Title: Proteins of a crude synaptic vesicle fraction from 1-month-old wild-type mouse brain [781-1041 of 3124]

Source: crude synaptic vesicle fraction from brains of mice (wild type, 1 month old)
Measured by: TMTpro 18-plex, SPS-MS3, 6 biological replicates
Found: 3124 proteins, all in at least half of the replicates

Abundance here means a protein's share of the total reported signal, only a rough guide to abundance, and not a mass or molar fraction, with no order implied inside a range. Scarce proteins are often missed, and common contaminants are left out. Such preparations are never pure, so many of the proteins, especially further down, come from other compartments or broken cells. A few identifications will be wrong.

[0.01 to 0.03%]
{"gene name": "Acaa2", "description": "3-ketoacyl-CoA thiolase, mitochondrial", "annotated in": "mitochondrion"}
{"gene name": "Acot11", "description": "Acyl-coenzyme A thioesterase 11", "annotated in": "mitochondrion and cytoplasm"}
{"gene name": "Acsl1", "description": "Long-chain-fatty-acid--CoA ligase 1", "annotated in": "mitochondrion and peroxisome"}
{"gene name": "Actr1b", "description": "Beta-centractin", "annotated in": "cytoplasm and cytoskeleton"}
{"gene name": "Adcy9", "description": "Adenylate cyclase type 9", "annotated in": "cell membrane"}
{"gene name": "Adgrb1", "description": "Adhesion G protein-coupled receptor B1", "annotated in": "cell membrane and cell projection"}
{"gene name": "Adgrl1", "description": "Adhesion G protein-coupled receptor L1", "annotated in": "cell membrane and cell projection"}
{"gene name": "Adgrl3", "description": "Adhesion G protein-coupled receptor L3", "annotated in": "cell membrane and postsynaptic cell membrane"}
{"gene name": "Adh5", "description": "Alcohol dehydrogenase class-3", "annotated in": "cytoplasm"}
{"gene name": "Adk", "description": "Adenosine kinase", "annotated in": "nucleus and cytoplasm"}
{"gene name": "Ahcy", "description": "Adenosylhomocysteinase", "annotated in": "cytoplasm and melanosome"}
{"gene name": "Aifm1", "description": "Apoptosis-inducing factor 1, mitochondrial", "annotated in": "mitochondrion and cytoplasm"}
{"gene name": "Ak4", "description": "Adenylate kinase 4, mitochondrial", "annotated in": "mitochondrion"}
{"gene name": "Aldh1b1", "description": "Aldehyde dehydrogenase X, mitochondrial", "annotated in": "mitochondrion"}
{"gene name": "Aldh3a2", "description": "Aldehyde dehydrogenase family 3 member A2", "annotated in": "membrane and microsome membrane"}
{"gene name": "Ank3", "description": "Ankyrin-3", "annotated in": "cytoplasm and cytoskeleton"}
{"gene name": "Anxa11", "description": "Annexin A11", "annotated in": "cytoplasm and melanosome"}
{"gene name": "Anxa2", "description": "Annexin A2", "annotated in": "secreted and extracellular space"}
{"gene name": "Anxa7", "description": "Annexin A7", "annotated in": ""}
{"gene name": "Arhgap32", "description": "Rho GTPase-activating protein 32", "annotated in": "postsynaptic density and cell projection"}
{"gene name": "Arhgef2", "description": "Rho guanine nucleotide exchange factor 2", "annotated in": "cytoplasm and cytoskeleton"}
{"gene name": "Arl3", "description": "ADP-ribosylation factor-like protein 3", "annotated in": "Golgi and cytoplasm"}
{"gene name": "Armc1", "description": "Armadillo repeat-containing protein 1", "annotated in": "cytoplasm and mitochondrion"}
{"gene name": "Arpc3", "description": "Actin-related protein 2/3 complex subunit 3", "annotated in": "cytoplasm and cytoskeleton"}
{"gene name": "Arpc5", "description": "Actin-related protein 2/3 complex subunit 5", "annotated in": "cytoplasm and cytoskeleton"}
{"gene name": "Arvcf", "description": "Splicing regulator ARVCF", "annotated in": "cell junction and adherens junction"}
{"gene name": "Atad3a", "description": "ATPase family AAA domain-containing protein 3A", "annotated in": "mitochondrion"}
{"gene name": "Atxn10", "description": "Ataxin-10", "annotated in": "cytoplasm and perinuclear region"}
{"gene name": "Bcan", "description": "Brevican core protein", "annotated in": "secreted and extracellular space"}
{"gene name": "Bcs1l", "description": "Mitochondrial chaperone BCS1", "annotated in": "mitochondrion"}
{"gene name": "Bphl", "description": "Serine hydrolase BPHL", "annotated in": "mitochondrion"}
{"gene name": "Cacnb4", "description": "Voltage-dependent L-type calcium channel subunit beta-4", "annotated in": ""}
{"gene name": "Cadm4", "description": "Cell adhesion molecule 4", "annotated in": "membrane"}
{"gene name": "Calu", "description": "Calumenin", "annotated in": "endoplasmic reticulum and Golgi"}
{"gene name": "Cat", "description": "Catalase", "annotated in": "peroxisome"}
{"gene name": "Cbr1", "description": "Carbonyl reductase [NADPH] 1", "annotated in": "cytoplasm"}
{"gene name": "Cd81", "description": "CD81 antigen", "annotated in": "cell membrane and basolateral cell membrane"}
{"gene name": "Cdh13", "description": "Cadherin-13", "annotated in": "cell membrane and cytoplasm"}
{"gene name": "Chmp4b", "description": "Charged multivesicular body protein 4b", "annotated in": "cytoplasm and cytosol"}
{"gene name": "Cit", "description": "Citron Rho-interacting kinase", "annotated in": "cytoplasm"}
{"gene name": "Clasp1", "description": "CLIP-associating protein 1", "annotated in": "cytoplasm and cytoskeleton"}
{"gene name": "Cltb", "description": "Clathrin light chain B", "annotated in": "cytoplasmic vesicle membrane and membrane"}
{"gene name": "Cnrip1", "description": "CB1 cannabinoid receptor-interacting protein 1", "annotated in": ""}
{"gene name": "Cntn2", "description": "Contactin-2", "annotated in": "cell membrane"}
{"gene name": "Comtd1", "description": "Catechol O-methyltransferase domain-containing protein 1", "annotated in": "membrane"}
{"gene name": "Copb1", "description": "Coatomer subunit beta", "annotated in": "cytoplasm and Golgi"}
{"gene name": "Copb2", "description": "Coatomer subunit beta'", "annotated in": "cytoplasm and cytosol"}
{"gene name": "Cops3", "description": "COP9 signalosome complex subunit 3", "annotated in": "cytoplasm and nucleus"}
{"gene name": "Cpne5", "description": "Copine-5", "annotated in": "perikaryon and cell projection"}
{"gene name": "Crip2", "description": "Cysteine-rich protein 2", "annotated in": ""}
{"gene name": "Cyp51a1", "description": "Lanosterol 14-alpha demethylase", "annotated in": "endoplasmic reticulum and microsome membrane"}
{"gene name": "Daam1", "description": "Disheveled-associated activator of morphogenesis 1", "annotated in": "cytoplasm and cytoskeleton"}
{"gene name": "Ddost", "description": "Dolichyl-diphosphooligosaccharide--protein glycosyltransferase 48 kDa subunit", "annotated in": "endoplasmic reticulum"}
{"gene name": "Dlg1", "description": "Disks large homolog 1", "annotated in": "cell membrane and basolateral cell membrane"}
{"gene name": "Dlgap2", "description": "Disks large-associated protein 2", "annotated in": "cell membrane and postsynaptic density"}
{"gene name": "Dnm2", "description": "Dynamin-2", "annotated in": "cytoplasm and cytoskeleton"}
{"gene name": "Dock4", "description": "Dedicator of cytokinesis protein 4", "annotated in": "cell membrane and cytoplasm"}
{"gene name": "Dpp3", "description": "Dipeptidyl peptidase 3", "annotated in": "cytoplasm and cytosol"}
{"gene name": "Dtna", "description": "Dystrobrevin alpha", "annotated in": "cytoplasm and synapse"}
{"gene name": "Echdc1", "description": "Ethylmalonyl-CoA decarboxylase", "annotated in": "cytoplasm and cytosol"}
{"gene name": "Eci1", "description": "Enoyl-CoA delta isomerase 1, mitochondrial", "annotated in": "mitochondrion"}
{"gene name": "Eif3a", "description": "Eukaryotic translation initiation factor 3 subunit A", "annotated in": "cytoplasm and cytoskeleton"}
{"gene name": "Eif3c", "description": "Eukaryotic translation initiation factor 3 subunit C", "annotated in": "cytoplasm"}
{"gene name": "Elob", "description": "Elongin-B", "annotated in": "nucleus"}
{"gene name": "Epha4", "description": "Ephrin type-A receptor 4", "annotated in": "cell membrane and cell projection"}
{"gene name": "Ephx1", "description": "Epoxide hydrolase 1", "annotated in": "microsome membrane and endoplasmic reticulum"}
{"gene name": "Ephx2", "description": "Bifunctional epoxide hydrolase 2", "annotated in": "cytoplasm and peroxisome"}
{"gene name": "Epn1", "description": "Epsin-1", "annotated in": "cytoplasm and cell membrane"}
{"gene name": "Etfb", "description": "Electron transfer flavoprotein subunit beta", "annotated in": "mitochondrion"}
{"gene name": "Etfdh", "description": "Electron transfer flavoprotein-ubiquinone oxidoreductase, mitochondrial", "annotated in": "mitochondrion"}
{"gene name": "Exoc2", "description": "Exocyst complex component 2", "annotated in": "midbody and midbody ring"}
{"gene name": "Exoc3", "description": "Exocyst complex component 3", "annotated in": "cytoplasm and perinuclear region"}
{"gene name": "Exoc4", "description": "Exocyst complex component 4", "annotated in": "midbody and midbody ring"}
{"gene name": "Faim2", "description": "Protein lifeguard 2", "annotated in": "cell membrane and membrane raft"}
{"gene name": "Fam162a", "description": "Protein FAM162A", "annotated in": "mitochondrion"}
{"gene name": "Farsb", "description": "Phenylalanine--tRNA ligase beta subunit", "annotated in": "cytoplasm"}
{"gene name": "Fbxo2", "description": "F-box only protein 2", "annotated in": "cytoplasm and microsome membrane"}
{"gene name": "Fbxo41", "description": "F-box only protein 41", "annotated in": ""}
{"gene name": "Fkbp3", "description": "Peptidyl-prolyl cis-trans isomerase FKBP3", "annotated in": "nucleus"}
{"gene name": "Fth1", "description": "Ferritin heavy chain", "annotated in": "cytoplasm and cytoplasmic vesicle"}
{"gene name": "Fundc2", "description": "FUN14 domain-containing protein 2", "annotated in": "mitochondrion and nucleus"}
{"gene name": "G3bp2", "description": "Ras GTPase-activating protein-binding protein 2", "annotated in": "cytoplasm and stress granule"}
{"gene name": "G6pdx", "description": "Glucose-6-phosphate 1-dehydrogenase X", "annotated in": "cytoplasm and cytosol"}
{"gene name": "Gaa", "description": "Lysosomal alpha-glucosidase", "annotated in": "lysosome"}
{"gene name": "Gabbr2", "description": "Gamma-aminobutyric acid type B receptor subunit 2", "annotated in": "cell membrane and postsynaptic cell membrane"}
{"gene name": "Gak", "description": "Cyclin-G-associated kinase", "annotated in": "cytoplasm and perinuclear region"}
{"gene name": "Gas7", "description": "Growth arrest-specific protein 7", "annotated in": "cytoplasm"}
{"gene name": "Gatd3", "description": "Glutamine amidotransferase-like class 1 domain-containing protein 3, mitochondrial", "annotated in": "mitochondrion"}
{"gene name": "Gdpd1", "description": "Lysophospholipase D GDPD1", "annotated in": "cytoplasm and membrane"}
{"gene name": "Glrx3", "description": "Glutaredoxin-3", "annotated in": "cytoplasm and cytosol"}
{"gene name": "Gltp", "description": "Glycolipid transfer protein", "annotated in": "cytoplasm"}
{"gene name": "Gmps", "description": "GMP synthase [glutamine-hydrolyzing]", "annotated in": "cytoplasm and cytosol"}
{"gene name": "Gng12", "description": "Guanine nucleotide-binding protein G(I)/G(S)/G(O) subunit gamma-12", "annotated in": "cell membrane"}
{"gene name": "Gng13", "description": "Guanine nucleotide-binding protein G(I)/G(S)/G(O) subunit gamma-13", "annotated in": "cell membrane"}
{"gene name": "Gpc1", "description": "Glypican-1", "annotated in": "cell membrane and endosome"}
{"gene name": "Grm5", "description": "Metabotropic glutamate receptor 5", "annotated in": "cell membrane"}
{"gene name": "Grpel1", "description": "GrpE protein homolog 1, mitochondrial", "annotated in": "mitochondrion"}
{"gene name": "Gsk3b", "description": "Glycogen synthase kinase-3 beta", "annotated in": "cytoplasm and nucleus"}
{"gene name": "Gsn", "description": "Gelsolin", "annotated in": "cytoplasm and cytoskeleton"}
{"gene name": "Gspt1", "description": "Eukaryotic peptide chain release factor GTP-binding subunit ERF3A", "annotated in": ""}
{"gene name": "Hibadh", "description": "3-hydroxyisobutyrate dehydrogenase, mitochondrial", "annotated in": "mitochondrion"}
{"gene name": "Hibch", "description": "3-hydroxyisobutyryl-CoA hydrolase, mitochondrial", "annotated in": "mitochondrion"}
{"gene name": "Hint1", "description": "Adenosine 5'-monophosphoramidase HINT1", "annotated in": "cytoplasm and nucleus"}
{"gene name": "Hmgcl", "description": "Hydroxymethylglutaryl-CoA lyase, mitochondrial", "annotated in": "mitochondrion and peroxisome"}
{"gene name": "Hmox2", "description": "Heme oxygenase 2", "annotated in": "microsome membrane and endoplasmic reticulum"}
{"gene name": "Hsdl1", "description": "Inactive hydroxysteroid dehydrogenase-like protein 1", "annotated in": "mitochondrion"}
{"gene name": "Hsdl2", "description": "Hydroxysteroid dehydrogenase-like protein 2", "annotated in": "peroxisome and mitochondrion"}
{"gene name": "Hspa1a", "description": "Heat shock 70 kDa protein 1A", "annotated in": "cytoplasm and nucleus"}
{"gene name": "Ist1", "description": "IST1 homolog", "annotated in": "cytoplasmic vesicle and cytoplasm"}
{"gene name": "Itm2b", "description": "Integral membrane protein 2B", "annotated in": "Golgi and cell membrane"}
{"gene name": "Kcnma1", "description": "Calcium-activated potassium channel subunit alpha-1", "annotated in": "cell membrane"}
{"gene name": "Kctd12", "description": "BTB/POZ domain-containing protein KCTD12", "annotated in": "presynaptic cell membrane and postsynaptic cell membrane"}
{"gene name": "Lactb", "description": "Serine beta-lactamase-like protein LACTB, mitochondrial", "annotated in": "mitochondrion"}
{"gene name": "Lancl1", "description": "Glutathione S-transferase LANCL1", "annotated in": "cytoplasm and cell membrane"}
{"gene name": "Lta4h", "description": "Leukotriene A-4 hydrolase", "annotated in": "cytoplasm"}
{"gene name": "Ly6h", "description": "Lymphocyte antigen 6H", "annotated in": "cell membrane"}
{"gene name": "Lypla2", "description": "Acyl-protein thioesterase 2", "annotated in": "cytoplasm"}
{"gene name": "Magi2", "description": "Membrane-associated guanylate kinase, WW and PDZ domain-containing protein 2", "annotated in": "cytoplasm and late endosome"}
{"gene name": "Manf", "description": "Mesencephalic astrocyte-derived neurotrophic factor", "annotated in": "secreted and endoplasmic reticulum"}
{"gene name": "Mark2", "description": "Serine/threonine-protein kinase MARK2", "annotated in": "cell membrane and lateral cell membrane"}
{"gene name": "Mcu", "description": "Calcium uniporter protein, mitochondrial", "annotated in": "mitochondrion"}
{"gene name": "Mff", "description": "Mitochondrial fission factor", "annotated in": "mitochondrion and peroxisome"}
{"gene name": "Mgll", "description": "Monoglyceride lipase", "annotated in": "cytoplasm and cytosol"}
{"gene name": "Micu3", "description": "Calcium uptake protein 3, mitochondrial", "annotated in": "mitochondrion"}
{"gene name": "Mlec", "description": "Malectin", "annotated in": "endoplasmic reticulum"}
{"gene name": "Mpc2", "description": "Mitochondrial pyruvate carrier 2", "annotated in": "mitochondrion"}
{"gene name": "Mpp3", "description": "MAGUK p55 subfamily member 3", "annotated in": "apical cell membrane and cell membrane"}
{"gene name": "Mras", "description": "Ras-related protein M-Ras", "annotated in": "cell membrane"}
{"gene name": "Mrps27", "description": "Small ribosomal subunit protein mS27", "annotated in": "cytoplasm and mitochondrion"}
{"gene name": "Mtatp6", "description": "ATP synthase F(0) complex subunit a", "annotated in": "mitochondrion"}
{"gene name": "Mtcl3", "description": "Microtubule cross-linking factor 3", "annotated in": "membrane"}
{"gene name": "Mtco1", "description": "Cytochrome c oxidase subunit 1", "annotated in": "mitochondrion"}
{"gene name": "Mthfd1l", "description": "Monofunctional C1-tetrahydrofolate synthase, mitochondrial", "annotated in": "mitochondrion"}
{"gene name": "Mtnd5", "description": "NADH-ubiquinone oxidoreductase chain 5", "annotated in": "mitochondrion"}
{"gene name": "Mtor", "description": "Serine/threonine-protein kinase mTOR", "annotated in": "lysosome and endoplasmic reticulum"}
{"gene name": "Nampt", "description": "Nicotinamide phosphoribosyltransferase", "annotated in": "nucleus and cytoplasm"}
{"gene name": "Naxd", "description": "ATP-dependent (S)-NAD(P)H-hydrate dehydratase", "annotated in": "mitochondrion"}
{"gene name": "Naxe", "description": "NAD(P)H-hydrate epimerase", "annotated in": "mitochondrion and secreted"}
{"gene name": "Ndrg1", "description": "Protein NDRG1", "annotated in": "cytoplasm and cytosol"}
{"gene name": "Ndrg3", "description": "Protein NDRG3", "annotated in": ""}
{"gene name": "Ndufa11", "description": "NADH dehydrogenase [ubiquinone] 1 alpha subcomplex subunit 11", "annotated in": "mitochondrion"}
{"gene name": "Ndufa2", "description": "NADH dehydrogenase [ubiquinone] 1 alpha subcomplex subunit 2", "annotated in": "mitochondrion"}
{"gene name": "Ndufa7", "description": "NADH dehydrogenase [ubiquinone] 1 alpha subcomplex subunit 7", "annotated in": "mitochondrion"}
{"gene name": "Ndufa8", "description": "NADH dehydrogenase [ubiquinone] 1 alpha subcomplex subunit 8", "annotated in": "mitochondrion"}
{"gene name": "Ndufb6", "description": "NADH dehydrogenase [ubiquinone] 1 beta subcomplex subunit 6", "annotated in": "mitochondrion"}
{"gene name": "Ndufc2", "description": "NADH dehydrogenase [ubiquinone] 1 subunit C2", "annotated in": "mitochondrion"}
{"gene name": "Ndufs6", "description": "NADH dehydrogenase [ubiquinone] iron-sulfur protein 6, mitochondrial", "annotated in": "mitochondrion"}
{"gene name": "Necap1", "description": "Adaptin ear-binding coat-associated protein 1", "annotated in": "cytoplasmic vesicle and clathrin-coated vesicle membrane"}
{"gene name": "Nedd4l", "description": "E3 ubiquitin-protein ligase NEDD4-like", "annotated in": "cytoplasm and Golgi"}
{"gene name": "Nipsnap2", "description": "Protein NipSnap homolog 2", "annotated in": "mitochondrion and cytoplasm"}
{"gene name": "Nmt1", "description": "Glycylpeptide N-tetradecanoyltransferase 1", "annotated in": "cytoplasm and cytosol"}
{"gene name": "Nptx1", "description": "Neuronal pentraxin-1", "annotated in": "secreted and cytoplasmic vesicle"}
{"gene name": "Nrxn2", "description": "Neurexin-2", "annotated in": "presynaptic cell membrane"}
{"gene name": "Nucb1", "description": "Nucleobindin-1", "annotated in": "Golgi and cytoplasm"}
{"gene name": "Numbl", "description": "Numb-like protein", "annotated in": "cytoplasm"}
{"gene name": "Olfm1", "description": "Noelin", "annotated in": "secreted and synapse"}
{"gene name": "Pacs1", "description": "Phosphofurin acidic cluster sorting protein 1", "annotated in": "Golgi"}
{"gene name": "Pafah1b1", "description": "Platelet-activating factor acetylhydrolase IB subunit beta", "annotated in": "cytoplasm and cytoskeleton"}
{"gene name": "Paics", "description": "Bifunctional phosphoribosylaminoimidazole carboxylase/phosphoribosylaminoimidazole succinocarboxamide synthetase", "annotated in": ""}
{"gene name": "Pdhx", "description": "Pyruvate dehydrogenase protein X component, mitochondrial", "annotated in": "mitochondrion"}
{"gene name": "Pdia4", "description": "Protein disulfide-isomerase A4", "annotated in": "endoplasmic reticulum and melanosome"}
{"gene name": "Pdpr", "description": "Pyruvate dehydrogenase phosphatase regulatory subunit, mitochondrial", "annotated in": "mitochondrion"}
{"gene name": "Pex5l", "description": "PEX5-related protein", "annotated in": "cytoplasm and membrane"}
{"gene name": "Pgap1", "description": "GPI inositol-deacylase", "annotated in": "endoplasmic reticulum"}
{"gene name": "Phf24", "description": "PHD finger protein 24", "annotated in": ""}
{"gene name": "Picalm", "description": "Phosphatidylinositol-binding clathrin assembly protein", "annotated in": "cell membrane and membrane"}
{"gene name": "Pigs", "description": "GPI-anchor transamidase component PIGS", "annotated in": "endoplasmic reticulum"}
{"gene name": "Pip4k2a", "description": "Phosphatidylinositol 5-phosphate 4-kinase type-2 alpha", "annotated in": "cell membrane and nucleus"}
{"gene name": "Pip5k1c", "description": "Phosphatidylinositol 4-phosphate 5-kinase type-1 gamma", "annotated in": "cell membrane and endomembrane system"}
{"gene name": "Pls3", "description": "Plastin-3", "annotated in": "cytoplasm"}
{"gene name": "Plxnb1", "description": "Plexin-B1", "annotated in": "cell membrane"}
{"gene name": "Plxnd1", "description": "Plexin-D1", "annotated in": "cell membrane and cell projection"}
{"gene name": "Pmpca", "description": "Mitochondrial-processing peptidase subunit alpha", "annotated in": "mitochondrion"}
{"gene name": "Ppfia2", "description": "Liprin-alpha-2", "annotated in": "cytoplasm and cell surface"}
{"gene name": "Ppp2r5c", "description": "Serine/threonine-protein phosphatase 2A 56 kDa regulatory subunit gamma isoform", "annotated in": "nucleus and chromosome"}
{"gene name": "Ppp2r5e", "description": "Serine/threonine-protein phosphatase 2A 56 kDa regulatory subunit epsilon isoform", "annotated in": "cytoplasm"}
{"gene name": "Ppp5c", "description": "Serine/threonine-protein phosphatase 5", "annotated in": "nucleus and cytoplasm"}
{"gene name": "Prkar1a", "description": "cAMP-dependent protein kinase type I-alpha regulatory subunit", "annotated in": "cell membrane"}
{"gene name": "Prkcd", "description": "Protein kinase C delta type", "annotated in": "cytoplasm and perinuclear region"}
{"gene name": "Prpsap2", "description": "Phosphoribosyl pyrophosphate synthase-associated protein 2", "annotated in": ""}
{"gene name": "Prrt2", "description": "Proline-rich transmembrane protein 2", "annotated in": "cell membrane and presynaptic cell membrane"}
{"gene name": "Psma1", "description": "Proteasome subunit alpha type-1", "annotated in": "cytoplasm and nucleus"}
{"gene name": "Psma7", "description": "Proteasome subunit alpha type-7", "annotated in": "cytoplasm and nucleus"}
{"gene name": "Psmb1", "description": "Proteasome subunit beta type-1", "annotated in": "cytoplasm and nucleus"}
{"gene name": "Psmb3", "description": "Proteasome subunit beta type-3", "annotated in": "cytoplasm and nucleus"}
{"gene name": "Psmb4", "description": "Proteasome subunit beta type-4", "annotated in": "cytoplasm and nucleus"}
{"gene name": "Psmb5", "description": "Proteasome subunit beta type-5", "annotated in": "cytoplasm and nucleus"}
{"gene name": "Psmb7", "description": "Proteasome subunit beta type-7", "annotated in": "cytoplasm and nucleus"}
{"gene name": "Psmc3", "description": "26S proteasome regulatory subunit 6A", "annotated in": "cytoplasm and nucleus"}
{"gene name": "Ptpa", "description": "Serine/threonine-protein phosphatase 2A activator", "annotated in": "cytoplasm and nucleus"}
{"gene name": "Ptprz1", "description": "Receptor-type tyrosine-protein phosphatase zeta", "annotated in": "cell membrane and secreted"}
{"gene name": "Pycr2", "description": "Pyrroline-5-carboxylate reductase 2", "annotated in": "cytoplasm and mitochondrion"}
{"gene name": "Rab21", "description": "Ras-related protein Rab-21", "annotated in": "endoplasmic reticulum and Golgi"}
{"gene name": "Rab5c", "description": "Ras-related protein Rab-5C", "annotated in": "cell membrane and early endosome membrane"}
{"gene name": "Rab6a", "description": "Ras-related protein Rab-6A", "annotated in": "Golgi and cytoplasmic vesicle"}
{"gene name": "Rab9b", "description": "Ras-related protein Rab-9B", "annotated in": "cell membrane and cytoplasmic vesicle"}
{"gene name": "Rap1gap", "description": "Rap1 GTPase-activating protein 1", "annotated in": "Golgi"}
{"gene name": "Rars1", "description": "Arginine--tRNA ligase, cytoplasmic", "annotated in": "cytoplasm and cytosol"}
{"gene name": "Rcn2", "description": "Reticulocalbin-2", "annotated in": "endoplasmic reticulum"}
{"gene name": "Rheb", "description": "GTP-binding protein Rheb", "annotated in": "endomembrane system and lysosome"}
{"gene name": "Rida", "description": "2-iminobutanoate/2-iminopropanoate deaminase", "annotated in": "cytoplasm and nucleus"}
{"gene name": "Rmdn3", "description": "Regulator of microtubule dynamics protein 3", "annotated in": "mitochondrion and cytoplasm"}
{"gene name": "Rnh1", "description": "Ribonuclease inhibitor", "annotated in": "cytoplasm and nucleus"}
{"gene name": "Rpl13", "description": "Large ribosomal subunit protein eL13", "annotated in": "cytoplasm"}
{"gene name": "Rpl7a", "description": "Large ribosomal subunit protein eL8", "annotated in": "cytoplasm"}
{"gene name": "Rplp1", "description": "Large ribosomal subunit protein P1", "annotated in": ""}
{"gene name": "Rps6ka1", "description": "Ribosomal protein S6 kinase alpha-1", "annotated in": "nucleus and cytoplasm"}
{"gene name": "Scn1b", "description": "Sodium channel regulatory subunit beta-1", "annotated in": "cell membrane and perikaryon"}
{"gene name": "Scp2", "description": "Sterol carrier protein 2", "annotated in": "cytoplasm and peroxisome"}
{"gene name": "Sh3gl1", "description": "Endophilin-A2", "annotated in": "cytoplasm and early endosome membrane"}
{"gene name": "Sipa1l1", "description": "Signal-induced proliferation-associated 1-like protein 1", "annotated in": "cytoplasm and cytoskeleton"}
{"gene name": "Skt", "description": "Sickle tail protein", "annotated in": "cytoplasm and cytoskeleton"}
{"gene name": "Slc25a46", "description": "Mitochondrial outer membrane protein SLC25A46", "annotated in": "mitochondrion"}
{"gene name": "Slc27a4", "description": "Long-chain fatty acid transport protein 4", "annotated in": "endoplasmic reticulum"}
{"gene name": "Snph", "description": "Syntaphilin", "annotated in": "membrane and synapse"}
{"gene name": "Snx1", "description": "Sorting nexin-1", "annotated in": "endosome membrane and Golgi"}
{"gene name": "Sod1", "description": "Superoxide dismutase [Cu-Zn]", "annotated in": "cytoplasm and nucleus"}
{"gene name": "Sorbs2", "description": "Sorbin and SH3 domain-containing protein 2", "annotated in": "cytoplasm and perinuclear region"}
{"gene name": "Sort1", "description": "Sortilin", "annotated in": "Golgi and endosome membrane"}
{"gene name": "Sparcl1", "description": "SPARC-like protein 1", "annotated in": "secreted and extracellular space"}
{"gene name": "Spr", "description": "Sepiapterin reductase", "annotated in": "cytoplasm"}
{"gene name": "Srgap2", "description": "SLIT-ROBO Rho GTPase-activating protein 2", "annotated in": "cell membrane and cell projection"}
{"gene name": "Srr", "description": "Serine racemase", "annotated in": ""}
{"gene name": "St13", "description": "Hsc70-interacting protein", "annotated in": "cytoplasm"}
{"gene name": "Stoml2", "description": "Stomatin-like protein 2, mitochondrial", "annotated in": "cell membrane and mitochondrion"}
{"gene name": "Stxbp3", "description": "Syntaxin-binding protein 3", "annotated in": "cytoplasm and cytosol"}
{"gene name": "Stxbp5", "description": "Syntaxin-binding protein 5", "annotated in": "cytoplasm and cell membrane"}
{"gene name": "Syn3", "description": "Synapsin-3", "annotated in": "cytoplasmic vesicle and secretory vesicle"}
{"gene name": "Syt3", "description": "Synaptotagmin-3", "annotated in": "cell membrane and cytoplasmic vesicle"}
{"gene name": "Tecpr1", "description": "Tectonin beta-propeller repeat-containing protein 1", "annotated in": "cytoplasmic vesicle and autophagosome membrane"}
{"gene name": "Tecr", "description": "Very-long-chain enoyl-CoA reductase", "annotated in": "endoplasmic reticulum"}
{"gene name": "Them4", "description": "Acyl-coenzyme A thioesterase THEM4", "annotated in": "cell membrane and cell projection"}
{"gene name": "Thnsl1", "description": "Threonine synthase-like 1", "annotated in": ""}
{"gene name": "Timm29", "description": "Mitochondrial import inner membrane translocase subunit Tim29", "annotated in": "mitochondrion"}
{"gene name": "Timm50", "description": "Mitochondrial import inner membrane translocase subunit TIM50", "annotated in": "mitochondrion"}
{"gene name": "Tjp1", "description": "Tight junction protein 1", "annotated in": "cell membrane and cell junction"}
{"gene name": "Tmx2", "description": "Thioredoxin-related transmembrane protein 2", "annotated in": "endoplasmic reticulum and mitochondrion"}
{"gene name": "Tmx4", "description": "Thioredoxin-related transmembrane protein 4", "annotated in": "nucleus and endoplasmic reticulum"}
{"gene name": "Tnc", "description": "Tenascin", "annotated in": "secreted and extracellular space"}
{"gene name": "Trim3", "description": "Tripartite motif-containing protein 3", "annotated in": "cytoplasm and early endosome"}
{"gene name": "Tspan2", "description": "Tetraspanin-2", "annotated in": "membrane"}
{"gene name": "Tspan7", "description": "Tetraspanin-7", "annotated in": "membrane"}
{"gene name": "Twf2", "description": "Twinfilin-2", "annotated in": "cytoplasm and cytoskeleton"}
{"gene name": "Txnl1", "description": "Thioredoxin-like protein 1", "annotated in": "cytoplasm and nucleus"}
{"gene name": "Ube2v2", "description": "Ubiquitin-conjugating enzyme E2 variant 2", "annotated in": ""}
{"gene name": "Ubqln2", "description": "Ubiquilin-2", "annotated in": "cytoplasm and nucleus"}
{"gene name": "Ubr4", "description": "E3 ubiquitin-protein ligase UBR4", "annotated in": "cytoplasm and cytoskeleton"}
{"gene name": "Vamp1", "description": "Vesicle-associated membrane protein 1", "annotated in": "cytoplasmic vesicle and secretory vesicle"}
{"gene name": "Vcam1", "description": "Vascular cell adhesion protein 1", "annotated in": "cell membrane and secreted"}
{"gene name": "Vim", "description": "Vimentin", "annotated in": "cytoplasm and cytoskeleton"}
{"gene name": "Vps13c", "description": "Intermembrane lipid transfer protein VPS13C", "annotated in": "mitochondrion and lipid droplet"}
{"gene name": "Vps33a", "description": "Vacuolar protein sorting-associated protein 33A", "annotated in": "cytoplasmic vesicle and late endosome membrane"}
{"gene name": "Vta1", "description": "Vacuolar protein sorting-associated protein VTA1 homolog", "annotated in": "cytoplasm and endosome membrane"}
{"gene name": "Vwa8", "description": "von Willebrand factor A domain-containing protein 8", "annotated in": "mitochondrion"}
{"gene name": "Wars1", "description": "Tryptophan--tRNA ligase, cytoplasmic", "annotated in": "cytoplasm"}
{"gene name": "Wasf1", "description": "Actin-binding protein WASF1", "annotated in": "cytoplasm and cytoskeleton"}
{"gene name": "Wdr47", "description": "WD repeat-containing protein 47", "annotated in": "cytoplasm and cytoskeleton"}
{"gene name": "Wfs1", "description": "Wolframin", "annotated in": "endoplasmic reticulum and cytoplasmic vesicle"}
{"gene name": "Wnk2", "description": "Serine/threonine-protein kinase WNK2", "annotated in": "cytoplasm and cell membrane"}
{"gene name": "Ykt6", "description": "Synaptobrevin homolog YKT6", "annotated in": "cytoplasm and cytosol"}
{"gene name": "Zc2hc1a", "description": "Zinc finger C2HC domain-containing protein 1A", "annotated in": ""}